Mus musculus Mapk14 (Mitogen-activated protein kinase 14) [P47811] (entries 1 to 174 of 349)

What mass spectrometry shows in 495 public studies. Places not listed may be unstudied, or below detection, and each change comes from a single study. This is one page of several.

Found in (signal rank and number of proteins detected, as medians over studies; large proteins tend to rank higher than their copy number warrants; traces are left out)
* spinal cord macrophages [#250 of 8400 (1 study)]
* superior mesenteric artery [#280 of 2400 (1 study)]
* bone marrow neutrophils [#350 of 3700 (4 studies, 130 to 530)]
* bone marrow inflammatory monocytes [#470 of 6700 (1 study)]
* AML cells [#470 of 5600 (1 study)]
* dorsal root ganglion macrophages [#270 of 1900 (1 study)]
* bone marrow monocytes [#420 of 4100 (1 study)]
* lung neutrophils [#450 of 4000 (2 studies, 350 to 540)]
* preosteoclasts [#560 of 5600 (1 study)]
* lung adenocarcinoma cells [#630 of 5500 (1 study)]
* blood progenitor cells [#790 of 8300 (1 study)]
* Hoxb8-derived neutrophils [#550 of 3900 (1 study)]
* peritoneal macrophages [#760 of 6800 (1 study)]
* mIMCD3 cells [#750 of 5400 (1 study)]
* IMG microglial cells [#910 of 7700 (2 studies, 880 to 940)]
* splenic red pulp macrophages [#830 of 6400 (1 study)]
* Hoxb8 progenitor cells [#720 of 4800 (1 study)]
* rectus femoris muscle [#600 of 2700 (1 study)]
* induced regulatory T cells [#740 of 3800 (1 study)]
* blood myeloid cells [#960 of 6000 (1 study)]
* forearm bone [#1000 of 6400 (1 study)]
* γδT17 cells [#990 of 6100 (1 study)]
* cultured microglia [#1100 of 7000 (1 study)]
* bone marrow [#880 of 4400 (4 studies, 480 to 1000)]
* visceral adipose tissue [#1100 of 6300 (2 studies, 760 to 1400)]
* blood basophils [#840 of 3700 (1 study)]
* calvaria [#940 of 4600 (1 study)]
* Hoxb8-derived macrophages [#1000 of 5100 (2 studies, 650 to 1400)]
* spleen [#1100 of 6300 (12 studies, middle half 910 to 1700)]
* immortalized bone marrow-derived macrophages [#960 of 4400 (5 studies, 840 to 2200)]
* Ba/F3 cells [#1000 of 4900 (3 studies, 1000 to 1100)]
* triceps brachii muscle [#670 of 2000 (1 study)]
* pelvis [#1200 of 6100 (1 study)]
* iKras PDAC cells [#1100 of 5100 (1 study)]
* monocytic MDSCs [#650 of 1900 (1 study)]
* microglia [#1200 of 6000 (9 studies, middle half 920 to 1300)]
* subcutaneous adipose tissue [#1500 of 8700 (1 study)]
* spermatocytes [#1300 of 7000 (1 study)]
* femur [#1300 of 6200 (1 study)]
* B16-F10 cells [#1400 of 7400 (1 study)]
* stomach [#1400 of 7700 (3 studies, 1300 to 1500)]
* hematopoietic progenitor cells [#1300 of 6600 (1 study)]
* leukemia stem cells [#1300 of 6100 (2 studies, 1100 to 1500)]
* large intestine [#1400 of 7300 (1 study)]
* extensor digitorum longus muscle [#980 of 3400 (2 studies, 890 to 1100)]
* bone marrow-derived macrophages [#1100 of 4300 (12 studies, middle half 980 to 1300)]
* alveolar macrophages [#1100 of 4000 (1 study)]
* gastrocnemius muscle [#1000 of 3400 (5 studies, 330 to 1200)]
* soleus muscle [#1000 of 3500 (8 studies, middle half 820 to 1300)]
* gonadal adipose tissue [#1400 of 6400 (1 study)]
* anterior presomitic mesoderm [#1500 of 7500 (1 study)]
* cortical thymic epithelial cells [#940 of 2900 (1 study)]
* immortalized macrophages [#1000 of 3400 (2 studies, 760 to 1300)]
* somites [#1500 of 7500 (1 study)]
* BV-2 cells [#1400 of 6100 (4 studies, 1200 to 1800)]
* lung [#1300 of 5700 (19 studies, middle half 1100 to 2000)]
* ML-1 cells [#1500 of 7000 (1 study)]
* preMegE bone marrow progenitors [#1200 of 4200 (1 study)]
* pancreatic cancer organoids [#1300 of 5100 (1 study)]
* glomeruli [#1800 of 9700 (1 study)]
* adipose tissue [#1500 of 6500 (1 study)]
* natural killer cells [#1200 of 4600 (2 studies, 1000 to 1500)]
* T-cell blasts [#1200 of 4100 (1 study)]
* gonadal white adipocytes [#1600 of 7600 (1 study)]
* tenocytes [#1500 of 6200 (1 study)]
* posterior presomitic mesoderm [#1600 of 7400 (1 study)]
* diaphragm [#1500 of 6100 (1 study)]
* Hoxb8-FL cells [#950 of 2600 (1 study)]
* MH22a cells [#1500 of 6300 (1 study)]
* RAW264.7 cells [#1400 of 4900 (5 studies, 830 to 2100)]
* tibialis anterior muscle [#870 of 2000 (3 studies, 500 to 1300)]
* head [#1500 of 5800 (1 study)]
* lymph node T cells [#1700 of 7000 (1 study)]
* MutuDC cells [#1600 of 6400 (1 study)]
* saliva [#1000 of 2700 (1 study)]
* GT1-7 cells [#1200 of 3700 (1 study)]
* pericytes [#1400 of 5000 (1 study)]
* peripheral nerve [#1100 of 2900 (1 study)]
* embryo head [#1700 of 7400 (1 study)]
* peritoneal exudate cells [#1400 of 4700 (1 study)]
* quadriceps muscle [#1100 of 3100 (3 studies, 1100 to 1300)]
* preCFU-E bone marrow progenitors [#1400 of 4400 (1 study)]
* paw skin [#1700 of 6900 (2 studies, 1500 to 1900)]
* skeletal muscle [#1200 of 3500 (14 studies, middle half 980 to 1400)]
* NIH-3T3 cells [#1500 of 5300 (6 studies, 1000 to 2600)]
* subcutaneous white adipose tissue [#1600 of 6100 (3 studies, 1300 to 1900)]
* CD4+ T cells [#1700 of 6600 (8 studies, middle half 1300 to 1800)]
* mast cells [#1700 of 6600 (1 study)]
* blood plasma [#1000 of 2400 (1 study)]
* synovial fluid [#950 of 2000 (1 study)]
* bone marrow pro/pre-B cells [#1400 of 4200 (1 study)]
* cardiomyocytes [#1400 of 3900 (2 studies, 1200 to 1500)]
* Th2 cells [#1900 of 7200 (2 studies, 1300 to 2500)]
* bone marrow-derived dendritic cells [#1200 of 2900 (2 studies, 1000 to 1400)]
* J774A.1 cells [#1700 of 5900 (1 study)]
* glomerular endothelial cells [#1400 of 4000 (1 study)]
* distal colon [#1700 of 6000 (1 study)]
* epididymal white adipose tissue [#1700 of 5500 (4 studies, 1400 to 1800)]
* thymus [#2000 of 7800 (3 studies, 1200 to 2200)]
* C2C12 cells [#1800 of 6100 (2 studies, 1400 to 2200)]
* forepaw [#1400 of 3500 (1 study)]
* left ventricle [#1600 of 4800 (5 studies, 1400 to 2100)]
* right ventricle [#1700 of 4900 (3 studies, 1400 to 1900)]
* CD8+ T cells [#1900 of 6700 (12 studies, middle half 1400 to 2200)]
* kidney glomerulus [#2200 of 8800 (1 study)]
* liver sinusoidal endothelial cells [#1900 of 6500 (1 study)]
* N9 microglia [#1900 of 6300 (1 study)]
* cytotoxic T cells [#1900 of 6600 (5 studies, 1500 to 2900)]
* glomerulus [#1900 of 6100 (3 studies, 1800 to 3700)]
* spleen B cells [#1800 of 5900 (2 studies, 1800 to 1900)]
* marginal zone B cells [#1700 of 4900 (1 study)]
* splenic marginal zone B cells [#1700 of 4900 (1 study)]
* right atrium [#1800 of 5500 (2 studies, 1500 to 2100)]
* left atrium [#1800 of 5300 (2 studies, 1600 to 2000)]
* muscle [#1400 of 3500 (2 studies, 1100 to 1800)]
* spleen T cells [#1400 of 3300 (1 study)]
* peritoneal mast cells [#1700 of 4700 (1 study)]
* LM3 cells [#1900 of 5800 (1 study)]
* kidney [#1900 of 5500 (20 studies, middle half 1800 to 2500)]
* B cells [#2100 of 6800 (2 studies, 1600 to 2600)]
* cortical astrocytes [#2000 of 6500 (1 study)]
* bone marrow-derived dendritic cells (Mus musculus with Murine coronavirus) [#1300 of 2600 (1 study)]
* ileum [#2000 of 6100 (1 study)]
* T cells [#2000 of 6100 (3 studies, 1700 to 2900)]
* alveolar type 2 cells [#1600 of 3700 (1 study)]
* embryo [#1900 of 5700 (1 study)]
* heart [#1700 of 4400 (25 studies, middle half 1200 to 1900)]
* heart left ventricle [#1800 of 4600 (4 studies, 1100 to 2500)]
* brain endothelial cells [#2200 of 7200 (1 study)]
* mesangial cells [#1500 of 3500 (1 study)]
* proximal colon [#2000 of 5900 (1 study)]
* back skin [#1600 of 3600 (1 study)]
* BMA3.1A7 cells [#2000 of 5500 (1 study)]
* activated T cells [#1300 of 2300 (1 study)]
* skin [#1400 of 2600 (4 studies, 1200 to 1400)]
* B16 cells [#2000 of 5600 (1 study)]
* gastric epithelial cells [#1800 of 4400 (1 study)]
* bone marrow-derived macrophages (Mus musculus with Mycobacterium avium) [#1200 of 2100 (1 study)]
* spermatogonia [#2100 of 5900 (2 studies, 1900 to 2200)]
* gastruloids [#2000 of 5000 (1 study)]
* neuroblastoma tumor [#2500 of 8200 (2 studies, 2000 to 3100)]
* neural stem cells [#2200 of 6000 (2 studies, 1700 to 2700)]
* flexor digitorum brevis muscle [#1100 of 1700 (1 study)]
* aortic arch [#1100 of 1700 (1 study)]
* muscle-tendon junction [#1600 of 3400 (1 study)]
* pre-B cells [#1500 of 3000 (2 studies, 1100 to 2000)]
* heart infarct border zone [#1500 of 2900 (1 study)]
* granulosa cells [#1600 of 3200 (1 study)]
* small cell lung cancer cells [#2200 of 5700 (1 study)]
* lineage-negative bone marrow cells [#1800 of 4000 (1 study)]
* naive CD4+ T cells [#1700 of 3500 (4 studies, 920 to 2400)]
* osteoclasts [#1700 of 3400 (1 study)]
* neocortex [#2100 of 5100 (1 study)]
* bEnd.3 cells [#2100 of 5300 (2 studies, 2100 to 2200)]
* skeletal muscle fibers [#1300 of 1800 (1 study)]
* retinal progenitor cells [#2000 of 4700 (1 study)]
* cortex [#2400 of 6700 (1 study)]
* macrophages [#2200 of 5500 (2 studies, 1100 to 3300)]
* fibroblasts [#2400 of 6400 (2 studies, 2100 to 2700)]
* lens fiber cells [#1500 of 2400 (1 study)]
* liver-recruited macrophages [#2000 of 4600 (1 study)]
* colon [#1900 of 3900 (9 studies, middle half 1600 to 2100)]
* tendon [#1800 of 3600 (1 study)]
* embryonic fibroblasts [#2400 of 6400 (20 studies, middle half 2200 to 2900)]
* brown adipose tissue [#2100 of 4700 (8 studies, middle half 1600 to 2200)]
* Neuro-2a cells [#2600 of 7200 (2 studies, 2400 to 2800)]
* colon epithelial cells [#2500 of 6800 (3 studies, 2200 to 2900)]
* podocytes [#2300 of 5500 (2 studies, 1900 to 2600)]
* Hepa 1-6 cells [#2400 of 6100 (2 studies, 1800 to 3100)]
* reprogrammed hepatocytes [#1900 of 3800 (1 study)]
* MPC3 cells [#1600 of 2500 (1 study)]
* ovary [#2600 of 6900 (2 studies, 2500 to 2700)]
* CLU177 cells [#2000 of 4100 (1 study)]
* small intestine [#2500 of 6000 (2 studies, 1900 to 3000)]